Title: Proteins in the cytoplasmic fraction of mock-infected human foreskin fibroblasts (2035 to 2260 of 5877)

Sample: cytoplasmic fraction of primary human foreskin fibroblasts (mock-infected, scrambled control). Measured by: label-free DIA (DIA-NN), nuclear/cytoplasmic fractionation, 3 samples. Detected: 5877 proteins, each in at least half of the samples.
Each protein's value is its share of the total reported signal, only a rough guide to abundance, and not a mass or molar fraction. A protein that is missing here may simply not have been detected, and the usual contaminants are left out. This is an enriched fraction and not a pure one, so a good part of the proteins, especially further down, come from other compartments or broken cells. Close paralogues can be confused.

2035. DOCK1 Dedicator of cytokinesis protein 1 | 61 ppm, known location: cytoplasm and membrane
2036. NUDT2 Bis(5'-nucleosyl)-tetraphosphatase [asymmetrical] | 61 ppm
2037. COPS7A COP9 signalosome complex subunit 7a | 61 ppm, known location: cytoplasm and nucleus
2038. PSG5 Pregnancy-specific beta-1-glycoprotein 5 | 61 ppm, known location: secreted
2039. TIMP3 Metalloproteinase inhibitor 3 | 61 ppm, known location: secreted and extracellular space
2040. VPS4B Vacuolar protein sorting-associated protein 4B | 61 ppm, known location: late endosome membrane
2041. RPRD1B Regulation of nuclear pre-mRNA domain-containing protein 1B | 61 ppm, known location: nucleus
2042. TSFM Elongation factor Ts, mitochondrial | 61 ppm, known location: mitochondrion
2043. EPS8 Epidermal growth factor receptor kinase substrate 8 | 61 ppm, known location: cytoplasm and cell cortex
2044. ITGA3 Integrin alpha-3 | 61 ppm, known location: cell membrane and cell projection
2045. NPLOC4 Nuclear protein localization protein 4 homolog | 61 ppm, known location: cytoplasm and cytosol
2046. TMX2 Thioredoxin-related transmembrane protein 2 | 61 ppm, known location: endoplasmic reticulum and mitochondrion
2047. RBPMS RNA-binding protein with multiple splicing | 60 ppm, known location: nucleus and cytoplasm
2048. NUP93 Nuclear pore complex protein Nup93 | 60 ppm, known location: nucleus and nuclear pore complex
2049. PPCS Phosphopantothenate--cysteine ligase | 60 ppm
2050. SCIN Scinderin | 60 ppm, known location: cytoplasm and cytoskeleton
2051. VPS33A Vacuolar protein sorting-associated protein 33A | 60 ppm, known location: cytoplasmic vesicle and late endosome membrane
2052. EHBP1 EH domain-binding protein 1 | 60 ppm, known location: cytoplasm and membrane
2053. PPM1A Protein phosphatase 1A | 60 ppm, known location: nucleus and cytoplasm
2054. TRIP12 E3 ubiquitin-protein ligase TRIP12 | 60 ppm, known location: nucleus and nucleoplasm
2055. ILKAP Integrin-linked kinase-associated serine/threonine phosphatase 2C | 60 ppm, known location: cytoplasm
2056. TGFB1 Transforming growth factor beta-1 proprotein | 60 ppm, known location: secreted and extracellular space
2057. DNAJC2 DnaJ homolog subfamily C member 2 | 60 ppm, known location: nucleus and cytoplasm
2058. NHP2 H/ACA ribonucleoprotein complex subunit 2 | 60 ppm, known location: nucleus and nucleolus
2059. GRIPAP1 GRIP1-associated protein 1 | 60 ppm, known location: early endosome membrane and recycling endosome membrane
2060. MPG DNA-3-methyladenine glycosylase | 60 ppm, known location: cytoplasm and mitochondrion
2061. FAM3C Protein FAM3C | 60 ppm, known location: secreted and cytoplasmic vesicle
2062. ATP13A1 Endoplasmic reticulum transmembrane helix translocase | 60 ppm, known location: endoplasmic reticulum
2063. FKBP5 Peptidyl-prolyl cis-trans isomerase FKBP5 | 60 ppm, known location: cytoplasm and nucleus
2064. ELP1 Elongator complex protein 1 | 60 ppm, known location: cytoplasm and nucleus
2065. CYB5R2 NADH-cytochrome b5 reductase 2 | 60 ppm
2066. TM9SF3 Transmembrane 9 superfamily member 3 | 60 ppm, known location: membrane
2067. EFL1 Elongation factor-like GTPase 1 | 60 ppm
2068. LZIC Protein LZIC | 60 ppm
2069. CCDC6 Coiled-coil domain-containing protein 6 | 60 ppm, known location: cytoplasm and cytoskeleton
2070. SAMHD1 Deoxynucleoside triphosphate triphosphohydrolase SAMHD1 | 60 ppm, known location: nucleus and chromosome
2071. POLDIP2 Polymerase delta-interacting protein 2 | 60 ppm, known location: mitochondrion and nucleus
2072. MBNL2/MBNL1 Muscleblind-like protein 2 | 60 ppm, known location: nucleus and cytoplasm
2073. NME3 Nucleoside diphosphate kinase 3 | 60 ppm, known location: mitochondrion and cytoplasm
2074. ARAP1 Arf-GAP with Rho-GAP domain, ANK repeat and PH domain-containing protein 1 | 60 ppm, known location: cytoplasm and Golgi
2075. SLC38A7 Sodium-coupled neutral amino acid transporter 7 | 59 ppm, known location: lysosome and cell projection
2076. DCTN6 Dynactin subunit 6 | 59 ppm, known location: cytoplasm and cytoskeleton
2077. UBA6 Ubiquitin-like modifier-activating enzyme 6 | 59 ppm
2078. GAPVD1 GTPase-activating protein and VPS9 domain-containing protein 1 | 59 ppm, known location: membrane and endosome
2079. CYB5A Cytochrome b5 | 59 ppm, known location: endoplasmic reticulum and microsome membrane
2080. MAP1LC3B2/MAP1LC3B Microtubule-associated protein 1 light chain 3 beta 2 | 59 ppm, known location: cytoplasmic vesicle and autophagosome membrane
2081. NUBP2 Cytosolic Fe-S cluster assembly factor NUBP2 | 59 ppm, known location: nucleus and cytoplasm
2082. PGAM5 Serine/threonine-protein phosphatase PGAM5, mitochondrial | 59 ppm, known location: mitochondrion
2083. UTRN Utrophin | 59 ppm, known location: postsynaptic cell membrane and cytoplasm
2084. NSUN2 RNA cytosine C(5)-methyltransferase NSUN2 | 59 ppm, known location: nucleus and nucleolus
2085. DRG2 Developmentally-regulated GTP-binding protein 2 | 59 ppm, known location: nucleus and cytoplasm
2086. MRPS11 Small ribosomal subunit protein uS11m | 59 ppm, known location: mitochondrion
2087. DST Dystonin | 59 ppm, known location: cytoplasm and cytoskeleton
2088. PNPLA6 Patatin-like phospholipase domain-containing protein 6 | 59 ppm, known location: endoplasmic reticulum
2089. ROCK2 Rho-associated protein kinase 2 | 59 ppm, known location: cytoplasm and cell membrane
2090. JAK1 Tyrosine-protein kinase JAK1 | 59 ppm, known location: endomembrane system
2091. PNPT1 Polyribonucleotide nucleotidyltransferase 1, mitochondrial | 59 ppm, known location: cytoplasm and mitochondrion
2092. ANO6 Anoctamin-6 | 59 ppm, known location: cell membrane
2093. SCO1 Protein SCO1 homolog, mitochondrial | 59 ppm, known location: mitochondrion
2094. QTRT1 Queuine tRNA-ribosyltransferase catalytic subunit 1 | 59 ppm, known location: cytoplasm and mitochondrion
2095. CKB Creatine kinase B-type | 59 ppm, known location: cytoplasm and cytosol
2096. TMEM126A Transmembrane protein 126A | 59 ppm, known location: mitochondrion
2097. CNOT3 CCR4-NOT transcription complex subunit 3 | 59 ppm, known location: cytoplasm and nucleus
2098. MRPS22 Small ribosomal subunit protein mS22 | 59 ppm, known location: mitochondrion
2099. VMA21 Vacuolar ATPase assembly integral membrane protein VMA21 | 58 ppm, known location: endoplasmic reticulum and cytoplasmic vesicle
2100. OPTN Optineurin | 58 ppm, known location: cytoplasm and perinuclear region
2101. PSMG2 Proteasome assembly chaperone 2 | 58 ppm, known location: nucleus
2102. LACTB2 Endoribonuclease LACTB2 | 58 ppm, known location: mitochondrion
2103. ASCC3 Activating signal cointegrator 1 complex subunit 3 | 58 ppm, known location: nucleus and cytoplasm
2104. STAT6 Signal transducer and activator of transcription 6 | 58 ppm, known location: cytoplasm and nucleus
2105. HOOK3 Protein Hook homolog 3 | 58 ppm, known location: cytoplasm and cytoskeleton
2106. ANKFY1 Rabankyrin-5 | 58 ppm, known location: cytoplasm and endosome membrane
2107. MSH6 DNA mismatch repair protein Msh6 | 58 ppm, known location: nucleus and chromosome
2108. SPG21 Maspardin | 58 ppm, known location: cytoplasm and cytosol
2109. RABL6 Rab-like protein 6 | 58 ppm, known location: cytoplasm and nucleus
2110. KPNA1 Importin subunit alpha-5 | 58 ppm, known location: cytoplasm and nucleus
2111. PYCR1 Pyrroline-5-carboxylate reductase 1, mitochondrial | 58 ppm, known location: mitochondrion
2112. DIS3 Exosome complex exonuclease RRP44 | 58 ppm, known location: cytoplasm and nucleus
2113. GNA13 Guanine nucleotide-binding protein subunit alpha-13 | 58 ppm, known location: cell membrane and melanosome
2114. MTCL1 Microtubule cross-linking factor 1 | 58 ppm, known location: lateral cell membrane and apical cell membrane
2115. GSTT1 Glutathione S-transferase theta-1 | 58 ppm, known location: cytoplasm
2116. SPRYD4 SPRY domain-containing protein 4 | 58 ppm
2117. LYPLAL1 Lysophospholipase-like protein 1 | 58 ppm, known location: cytoplasm and cytosol
2118. MRPL50 Large ribosomal subunit protein mL50 | 58 ppm, known location: mitochondrion
2119. MCM3 DNA replication licensing factor MCM3 | 58 ppm, known location: nucleus and chromosome
2120. EXOC5 Exocyst complex component 5 | 58 ppm, known location: cytoplasm and midbody
2121. TCIRG1 V-type proton ATPase 116 kDa subunit a 3 | 58 ppm, known location: membrane
2122. RAB8B Ras-related protein Rab-8B | 58 ppm, known location: cell membrane and cytoplasmic vesicle
2123. DHX30 ATP-dependent RNA helicase DHX30 | 58 ppm, known location: cytoplasm and mitochondrion
2124. PXN Paxillin | 58 ppm, known location: cytoplasm and cytoskeleton
2125. HSPG2 Basement membrane-specific heparan sulfate proteoglycan core protein | 58 ppm, known location: secreted and extracellular space
2126. P3H4 Endoplasmic reticulum protein SC65 | 58 ppm, known location: endoplasmic reticulum
2127. TMEM222 Transmembrane protein 222 | 58 ppm, known location: membrane and cell projection
2128. HAGH Hydroxyacylglutathione hydrolase, mitochondrial | 58 ppm, known location: mitochondrion and cytoplasm
2129. KDELR2 ER lumen protein-retaining receptor 2 | 58 ppm, known location: endoplasmic reticulum and Golgi
2130. TRA2B Transformer-2 protein homolog beta | 57 ppm, known location: nucleus
2131. SPRYD7 SPRY domain-containing protein 7 | 57 ppm
2132. SLC35F6 Solute carrier family 35 member F6 | 57 ppm, known location: mitochondrion and lysosome
2133. SAMD4B Protein Smaug homolog 2 | 57 ppm, known location: cytoplasm and nucleus
2134. AUH Methylglutaconyl-CoA hydratase, mitochondrial | 57 ppm, known location: mitochondrion
2135. ITPRID2 Protein ITPRID2 | 57 ppm, known location: cytoplasm
2136. HSPA14 Heat shock 70 kDa protein 14 | 57 ppm, known location: cytoplasm and cytosol
2137. CDC42BPB Serine/threonine-protein kinase MRCK beta | 57 ppm, known location: cytoplasm and cell membrane
2138. SERPINF1 Pigment epithelium-derived factor | 57 ppm, known location: secreted and melanosome
2139. CTBP1 C-terminal-binding protein 1 | 57 ppm, known location: cytoplasm and nucleus
2140. PAXX Protein PAXX | 57 ppm, known location: nucleus and chromosome
2141. APOL2 Apolipoprotein L2 | 57 ppm, known location: cytoplasm
2142. SLC12A2 Solute carrier family 12 member 2 | 57 ppm, known location: basolateral cell membrane
2143. MCU Calcium uniporter protein, mitochondrial | 57 ppm, known location: mitochondrion
2144. PHLDA2 Pleckstrin homology-like domain family A member 2 | 57 ppm, known location: cytoplasm and membrane
2145. EPB41L3 Band 4.1-like protein 3 | 57 ppm, known location: cytoplasm and cytoskeleton
2146. TTYH3 Protein tweety homolog 3 | 57 ppm, known location: cell membrane
2147. NUDCD1 NudC domain-containing protein 1 | 57 ppm, known location: cytoplasm and nucleus
2148. RETSAT All-trans-retinol 13,14-reductase | 57 ppm, known location: endoplasmic reticulum
2149. GNL1 Guanine nucleotide-binding protein-like 1 | 57 ppm
2150. MRPS2 Small ribosomal subunit protein uS2m | 57 ppm, known location: mitochondrion
2151. SGSH N-sulphoglucosamine sulphohydrolase | 57 ppm, known location: lysosome
2152. BRIX1 Ribosome biogenesis protein BRX1 homolog | 57 ppm, seen in 2 of 3, known location: nucleus and nucleolus
2153. WIPF2 WAS/WASL-interacting protein family member 2 | 57 ppm, known location: cytoplasm and cytoskeleton
2154. EDC3 Enhancer of mRNA-decapping protein 3 | 57 ppm, known location: cytoplasm and p-body
2155. NUDCD3 NudC domain-containing protein 3 | 57 ppm
2156. COASY Bifunctional coenzyme A synthase | 57 ppm, known location: cytoplasm and mitochondrion
2157. EPS15L1 Epidermal growth factor receptor substrate 15-like 1 | 57 ppm, known location: cell membrane and nucleus
2158. ACTR10 Actin-related protein 10 | 56 ppm, known location: cytoplasm and cytoskeleton
2159. GAK Cyclin-G-associated kinase | 56 ppm, known location: cytoplasm and perinuclear region
2160. PTCD3 Small ribosomal subunit protein mS39 | 56 ppm, known location: mitochondrion
2161. UAP1L1 UDP-N-acetylhexosamine pyrophosphorylase-like protein 1 | 56 ppm
2162. NDUFA12 NADH dehydrogenase [ubiquinone] 1 alpha subcomplex subunit 12 | 56 ppm, known location: mitochondrion
2163. NUP214 Nuclear pore complex protein Nup214 | 56 ppm, known location: nucleus and nuclear pore complex
2164. LPCAT3 Lysophospholipid acyltransferase 5 | 56 ppm, known location: endoplasmic reticulum
2165. VPS53 Vacuolar protein sorting-associated protein 53 homolog | 56 ppm, known location: Golgi and endosome membrane
2166. NIPSNAP1 Protein NipSnap homolog 1 | 56 ppm, known location: mitochondrion
2167. GIPC1 PDZ domain-containing protein GIPC1 | 56 ppm, known location: cytoplasm and membrane
2168. ARFIP1 Arfaptin-1 | 56 ppm, known location: Golgi
2169. RHOT2 Mitochondrial Rho GTPase 2 | 56 ppm, known location: mitochondrion
2170. SGCB Beta-sarcoglycan | 56 ppm, known location: cell membrane and sarcolemma
2171. MRPL38 Large ribosomal subunit protein mL38 | 56 ppm, known location: mitochondrion
2172. UPF2 Regulator of nonsense transcripts 2 | 56 ppm, known location: cytoplasm and perinuclear region
2173. SRSF9 Serine/arginine-rich splicing factor 9 | 56 ppm, known location: nucleus
2174. PITRM1 Presequence protease, mitochondrial | 56 ppm, known location: mitochondrion
2175. PRKACB cAMP-dependent protein kinase catalytic subunit beta | 56 ppm, known location: cytoplasm and cell membrane
2176. DDX3Y ATP-dependent RNA helicase DDX3Y | 56 ppm, known location: cytoplasm and nucleus
2177. FBLN1 Fibulin-1 | 56 ppm, known location: secreted and extracellular space
2178. DDB2 DNA damage-binding protein 2 | 56 ppm, known location: nucleus and chromosome
2179. IFIT5 Interferon-induced protein with tetratricopeptide repeats 5 | 56 ppm, known location: cell projection and ruffle membrane
2180. SEC24B Protein transport protein Sec24B | 56 ppm, known location: cytoplasmic vesicle and copii-coated vesicle membrane
2181. COPG2 Coatomer subunit gamma-2 | 56 ppm, known location: cytoplasm and cytosol
2182. EML2 Echinoderm microtubule-associated protein-like 2 | 56 ppm, known location: cytoplasm and cytoskeleton
2183. QSOX1 Sulfhydryl oxidase 1 | 56 ppm, known location: Golgi and secreted
2184. LAMB1 Laminin subunit beta-1 | 56 ppm, known location: secreted and extracellular space
2185. TNPO3 Transportin-3 | 56 ppm, known location: nucleus and cytoplasm
2186. EIF2AK4 eIF-2-alpha kinase GCN2 | 56 ppm, known location: cytoplasm
2187. ALG2 Alpha-1,3/1,6-mannosyltransferase ALG2 | 56 ppm, known location: endoplasmic reticulum
2188. EIF2B3 Translation initiation factor eIF2B subunit gamma | 56 ppm, known location: cytoplasm and cytosol
2189. UBFD1 Ubiquitin domain-containing protein UBFD1 | 55 ppm
2190. DERA Deoxyribose-phosphate aldolase | 55 ppm, known location: cytoplasm and cytoplasmic granule
2191. POGLUT3 Protein O-glucosyltransferase 3 | 55 ppm, known location: endoplasmic reticulum
2192. PIEZO1 Piezo-type mechanosensitive ion channel component 1 | 55 ppm, known location: endoplasmic reticulum and cell membrane
2193. NRDC Nardilysin | 55 ppm, known location: mitochondrion and cell projection
2194. MVK Mevalonate kinase | 55 ppm, known location: cytoplasm and peroxisome
2195. WASHC4 WASH complex subunit 4 | 55 ppm, known location: early endosome
2196. CERS2 Ceramide synthase 2 | 55 ppm, known location: endoplasmic reticulum
2197. MAN2B1 Lysosomal alpha-mannosidase | 55 ppm, known location: lysosome
2198. WNT5A Protein Wnt-5a | 55 ppm, known location: secreted and extracellular space
2199. CDKN2AIP CDKN2A-interacting protein | 55 ppm, known location: nucleus and nucleoplasm
2200. EPS15 Epidermal growth factor receptor substrate 15 | 55 ppm, known location: cytoplasm and cell membrane
2201. TJP1 Tight junction protein 1 | 55 ppm, known location: cell membrane and cell junction
2202. DDX39B Spliceosome RNA helicase DDX39B | 55 ppm, known location: nucleus and cytoplasm
2203. NTPCR Cancer-related nucleoside-triphosphatase | 55 ppm
2204. FAM162A Protein FAM162A | 55 ppm, known location: mitochondrion
2205. GALM Galactose mutarotase | 55 ppm, known location: cytoplasm
2206. ZC3HAV1 Zinc finger CCCH-type antiviral protein 1 | 55 ppm, known location: cytoplasm and nucleus
2207. ATP1B1 Sodium/potassium-transporting ATPase subunit beta-1 | 55 ppm, known location: cell membrane and apical cell membrane
2208. TSC22D4 TSC22 domain family protein 4 | 55 ppm, known location: nucleus and cytoplasm
2209. USP9Y/USP9X Ubiquitin carboxyl-terminal hydrolase 9Y | 55 ppm
2210. LUC7L2 Putative RNA-binding protein Luc7-like 2 | 55 ppm, known location: nucleus and nucleoplasm
2211. MSL1 Male-specific lethal 1 homolog | 54 ppm, known location: nucleus and nucleoplasm
2212. PTRH2 Peptidyl-tRNA hydrolase 2, mitochondrial | 54 ppm, known location: mitochondrion
2213. BCAT2 Branched-chain-amino-acid aminotransferase, mitochondrial | 54 ppm, known location: mitochondrion
2214. ARMCX3 Armadillo repeat-containing X-linked protein 3 | 54 ppm, known location: mitochondrion and cytoplasm
2215. NACC1 Nucleus accumbens-associated protein 1 | 54 ppm, known location: nucleus and cytoplasm
2216. RABGAP1 Rab GTPase-activating protein 1 | 54 ppm, known location: cytoplasm and cytosol
2217. PRKG1 cGMP-dependent protein kinase 1 | 54 ppm, known location: cytoplasm
2218. TRMT1 tRNA (guanine(26)-N(2))-dimethyltransferase | 54 ppm, known location: mitochondrion and nucleus
2219. CCAR1 Cell division cycle and apoptosis regulator protein 1 | 54 ppm, known location: cytoplasm and perinuclear region
2220. GPX4 Phospholipid hydroperoxide glutathione peroxidase GPX4 | 54 ppm, known location: mitochondrion and cytoplasm
2221. EMC3 ER membrane protein complex subunit 3 | 54 ppm, known location: endoplasmic reticulum
2222. SF3B2 Splicing factor 3B subunit 2 | 54 ppm, known location: nucleus
2223. MRPL12 Large ribosomal subunit protein bL12m | 54 ppm, known location: mitochondrion
2224. ACADSB Short/branched chain specific acyl-CoA dehydrogenase, mitochondrial | 54 ppm, known location: mitochondrion
2225. USP7 Ubiquitin carboxyl-terminal hydrolase 7 | 54 ppm, known location: nucleus and cytoplasm
2226. ACACB/ACACA Acetyl-CoA carboxylase 2 | 54 ppm, known location: mitochondrion
2227. THOP1 Thimet oligopeptidase | 54 ppm, known location: cytoplasm
2228. SEC62 Translocation protein SEC62 | 54 ppm, known location: endoplasmic reticulum
2229. MRPL16 Large ribosomal subunit protein uL16m | 54 ppm, known location: mitochondrion
2230. PPP4C Serine/threonine-protein phosphatase 4 catalytic subunit | 54 ppm, known location: cytoplasm and nucleus
2231. OSGEP tRNA N6-adenosine threonylcarbamoyltransferase | 54 ppm, known location: cytoplasm and nucleus
2232. WIPF1 WAS/WASL-interacting protein family member 1 | 54 ppm, known location: cytoplasmic vesicle and cytoplasm
2233. PSPH Phosphoserine phosphatase | 54 ppm, known location: cytoplasm and cytosol
2234. PTDSS1 Phosphatidylserine synthase 1 | 54 ppm, known location: endoplasmic reticulum
2235. RIN1 Ras and Rab interactor 1 | 54 ppm, known location: cytoplasm and membrane
2236. FAM98A Protein FAM98A | 53 ppm
2237. PHPT1 14 kDa phosphohistidine phosphatase | 53 ppm, known location: cytoplasm
2238. UQCRQ Cytochrome b-c1 complex subunit 8 | 53 ppm, known location: mitochondrion
2239. PNPLA8 Calcium-independent phospholipase A2-gamma | 53 ppm, known location: endoplasmic reticulum and mitochondrion
2240. PACS1 Phosphofurin acidic cluster sorting protein 1 | 53 ppm, known location: Golgi
2241. ASAH1 Acid ceramidase | 53 ppm, known location: lysosome and secreted
2242. NQO2 Ribosyldihydronicotinamide dehydrogenase [quinone] | 53 ppm, known location: cytoplasm
2243. SPDL1 Protein Spindly | 53 ppm, known location: cytoplasm and cytoskeleton
2244. FECH Ferrochelatase, mitochondrial | 53 ppm, known location: mitochondrion
2245. NT5DC3 5'-nucleotidase domain-containing protein 3 | 53 ppm
2246. GNAS Guanine nucleotide-binding protein G(s) subunit alpha isoforms XLas | 53 ppm, known location: cell membrane and apical cell membrane
2247. CLCC1 Chloride channel CLIC-like protein 1 | 53 ppm, known location: endoplasmic reticulum
2248. POFUT1 GDP-fucose protein O-fucosyltransferase 1 | 53 ppm, known location: endoplasmic reticulum
2249. CENPF Centromere protein F | 53 ppm, known location: cytoplasm and perinuclear region
2250. LLGL1 Lethal(2) giant larvae protein homolog 1 | 53 ppm, known location: early endosome membrane and Golgi
2251. PTDSS2 Phosphatidylserine synthase 2 | 53 ppm, known location: endoplasmic reticulum
2252. RASA2 Ras GTPase-activating protein 2 | 53 ppm, known location: cytoplasm and perinuclear region
2253. DNAJA3 DnaJ homolog subfamily A member 3, mitochondrial | 53 ppm, known location: mitochondrion and cytoplasm
2254. MRPL37 Large ribosomal subunit protein mL37 | 53 ppm, known location: mitochondrion
2255. PMPCA Mitochondrial-processing peptidase subunit alpha | 53 ppm, known location: mitochondrion
2256. PPP1R9B Neurabin-2 | 53 ppm, known location: cytoplasm and cytoskeleton
2257. PPM1G Protein phosphatase 1G | 53 ppm, known location: cytoplasm and membrane
2258. TRAPPC6B Trafficking protein particle complex subunit 6B | 53 ppm, known location: Golgi and endoplasmic reticulum
2259. RBM25 RNA-binding protein 25 | 53 ppm, known location: nucleus and cytoplasm
2260. GBP1 Guanylate-binding protein 1 | 53 ppm, known location: cytoplasmic vesicle membrane and Golgi